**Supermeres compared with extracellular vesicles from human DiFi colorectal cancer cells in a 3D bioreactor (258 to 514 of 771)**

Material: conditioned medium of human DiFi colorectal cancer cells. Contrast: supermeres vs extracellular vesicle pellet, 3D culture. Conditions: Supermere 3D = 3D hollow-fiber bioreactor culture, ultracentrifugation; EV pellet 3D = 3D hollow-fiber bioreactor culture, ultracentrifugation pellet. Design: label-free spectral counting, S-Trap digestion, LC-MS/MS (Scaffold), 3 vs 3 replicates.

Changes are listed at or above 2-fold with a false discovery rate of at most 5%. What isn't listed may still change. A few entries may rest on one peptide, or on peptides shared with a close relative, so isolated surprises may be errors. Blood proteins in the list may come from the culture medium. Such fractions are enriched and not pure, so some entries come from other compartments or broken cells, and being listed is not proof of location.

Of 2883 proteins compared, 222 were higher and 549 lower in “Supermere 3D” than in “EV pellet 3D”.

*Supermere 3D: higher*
Gene	Fold	q
LY75	4.8×	0.02
OLA1	4.8×	0.01
RRM2	4.7×	0.02
PURB	4.7×	0.03
MINPP1	4.6×	0.04
PDIA4	4.6×	0.02
GPI	4.5×	0.005
PTPRF	4.5×	0.03
PEBP1	4.4×	0.02
DDAH1	4.4×	0.03
GPC1	4.4×	0.02
LAMB1	4.4×	0.01
HDHD2	4.3×	0.04
IFI30	4.3×	0.05
DPP7	4.2×	0.04
NUDC	4.2×	0.03
REXO2	4.2×	0.04
PTPA	4.2×	0.02
PVR	4.2×	0.04
TPM4	4.2×	0.02
GFUS	4.1×	0.04
GGCT	4.1×	0.05
GALNT6	4.1×	0.04
CTSD	4×	0.05
HEXA	4×	0.02
FABP1	3.9×	0.008
SEPHS1	3.9×	0.04
SSB	3.9×	0.01
CLSTN3	3.9×	0.01
PPP1R7	3.9×	0.03
CTSZ	3.8×	0.04
PLXNB2	3.8×	0.03
MDH2	3.8×	0.03
EPHB2	3.7×	0.03
APLP2	3.6×	0.03
MDH1	3.6×	0.03
SOD2	3.6×	0.03
KRT8	3.6×	0.04
NANS	3.5×	0.05
GNPDA1	3.5×	0.009
AIFM1	3.5×	0.04
LAMA3	3.5×	0.007
CKB	3.4×	0.02
GCLC	3.4×	0.03
TPM3	3.4×	0.02
ANP32B	3.4×	0.02
HEXB	3.3×	0.009
ALDOA	3.2×	0.004
KTN1	3.2×	0.007
TKT	3.2×	0.003
CLSTN1	3.2×	0.006
TPI1	3.1×	0.02
ME1	3.1×	0.005
ERP29	3.1×	0.03
GOT2	3.1×	0.01
APEX1	3.1×	0.05
APP	3.1×	0.01
LMNA	3.1×	0.01
PABPC1	3.1×	0.03
CAP1	3×	0.009
LGMN	3×	0.04
DSC2	3×	0.03
ACTN4	3×	0.01
MET	3×	0.03
CST3	3×	0.03
ST14	2.9×	0.03
LAMC1	2.9×	0.01
GDI2	2.9×	0.03
LAMA5	2.9×	0.02
HEPH	2.9×	0.01
DLD	2.8×	0.009
ECI1	2.8×	0.04
ECH1	2.8×	0.004
KRT19	2.8×	0.04
ACTN1	2.8×	0.02
PLS3	2.8×	0.02
PNP	2.8×	0.004
NCL	2.8×	0.005
TXNRD1	2.8×	0.006
MAN2B1	2.8×	0.03
PRDX2	2.8×	0.02
ENO1	2.7×	0.002
SERPINB6	2.7×	0.04
LCP1	2.7×	0.05
VCL	2.7×	0.02
CS	2.6×	0.05

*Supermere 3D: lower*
Symbol	Fold	q
AP1B1	7.2×	0.02
GNPNAT1	7×	0.04
RAB14	7×	0.04
CCT4	7×	0.003
CBR1	6.9×	0.006
PSMD3	6.9×	0.006
PSMB4	6.8×	0.006
CSE1L	6.8×	0.002
FTL	6.8×	0.002
NAPRT	6.7×	0.003
EIF4A1	6.7×	0.002
RPS27A	6.6×	0.008
EIF5	6.6×	0.04
PSMA5	6.5×	0.006
IST1	6.5×	0.04
GPX2	6.5×	0.02
PSMB3	6.5×	0.004
ARF4	6.4×	0.008
EIF2S1	6.4×	0.05
ACTR1A	6.3×	0.02
GMDS	6.2×	0.003
RPS17	6.1×	0.02
APRT	6.1×	0.006
OXSM	6.1×	0.02
EIF3I	6×	0.02
FCGBP	6×	0.006
CAMK2D	5.8×	0.01
EML4	5.7×	0.01
POTEE	5.5×	0.003
NARS1	5.5×	0.006
ESD	5.5×	0.008
SAE1	5.4×	0.01
PSMA3	5.4×	0.007
SEPTIN9	5.3×	0.01
TCP1	5.2×	0.003
IPO4	5.2×	0.02
TES	5.1×	0.03
AP1M2	5.1×	0.02
AKR7A3	5.1×	0.02
AK1	5.1×	0.02
GALE	4.9×	0.03
SEC23B	4.9×	0.03
EPB41L2	4.8×	0.03
HSPD1	4.8×	0.002
PSMB7	4.8×	0.01
GAPDH	4.7×	0.002
ATP6V1A	4.7×	0.008
RPS7	4.7×	0.02
OLFM4	4.7×	0.009
NPLOC4	4.7×	0.02
MTAP	4.7×	0.008
LSR	4.6×	0.04
H2AX	4.6×	0.03
ATP5F1B	4.6×	0.04
COPA	4.6×	0.004
CSNK2A1	4.4×	0.04
PRMT1	4.4×	0.01
MPST	4.4×	0.05
XPO1	4.3×	0.02
PAFAH1B1	4.3×	0.05
PSMB1	4.3×	0.008
EIF4A2	4.2×	0.007
EPCAM	4.2×	0.008
RACK1	4.1×	0.007
JUP	4×	0.007
ACAA2	4×	0.004
SEC23A	3.9×	0.03
AGR2	3.9×	0.04
SF3B3	3.9×	0.01
PSMA6	3.8×	0.005
PGM3	3.8×	0.02
PPP6C	3.8×	0.04
PSMA2	3.8×	0.008
RAN	3.7×	0.01
RPS5	3.7×	0.03
U2AF2	3.7×	0.05
PCNA	3.7×	0.03
PSMB5	3.7×	0.01
IPO5	3.7×	0.003
PSMD2	3.7×	0.004
SEC24C	3.6×	0.04
LGALS3BP	3.6×	0.003
KARS1	3.6×	0.02
UROD	3.6×	0.05
GLUL	3.5×	0.03

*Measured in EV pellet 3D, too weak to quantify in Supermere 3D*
Gene	Replicates detected
CLUH	3/3
DDX3X	3/3
H2AC6	3/3
RPS16	3/3
RPL15	3/3
PSMD11	3/3
ADK	3/3
PSMC1	3/3
ARF5	3/3
PSMD5	3/3
DDX17	3/3
RTCB	3/3
RHOC	3/3
RPL10	3/3
H1-4	3/3
RPS13	3/3
SARS1	3/3
CTPS1	3/3
PFKM	3/3
PSMD13	3/3
SHMT2	3/3
EIF3D	3/3
MFGE8	3/3
CASK	3/3
FARSA	3/3
PRPSAP1	3/3
PCK2	3/3
PRPS1	3/3
RPS18	3/3
PCCB	3/3
EIF3M	3/3
PPAT	3/3
MYL9	3/3
SLC2A1	3/3
MYO1B	3/3
EIF3F	3/3
NADSYN1	3/3
RPL23	3/3
NBEAL2	3/3
ALDH1B1	3/3
RPS11	3/3
GALK1	3/3
NCBP1	3/3
EIF3H	3/3
ACTR1B	3/3
RPS6KA3	3/3
XPOT	3/3
RPL23A	3/3
MACC1	3/3
RPL13	3/3
RPS24	3/3
RPL18	3/3
MEMO1	3/3
HNRNPL	3/3
KLC4	3/3
CUL1	3/3
RPS9	3/3
PSMD14	3/3
DYNC1I2	3/3
USP24	3/3
COPG2	3/3
EHD4	3/3
FARSB	3/3
RPL18A	3/3
TSPAN8	3/3
RPL27	3/3
RPL31	3/3
CORO1A	3/3
RPL14	3/3
SLC44A1	3/3
RPA1	3/3
PCCA	3/3
ITGAV	3/3
AP2M1	3/3
DERA	3/3
ARHGEF1	3/3
NT5E	3/3
ARCN1	3/3
KLC1	3/3
RAB2A	3/3
EHD1	3/3
TSPAN6	3/3
ANXA4	3/3
RPL30	3/3
ALDH2	3/3
XPO7	3/3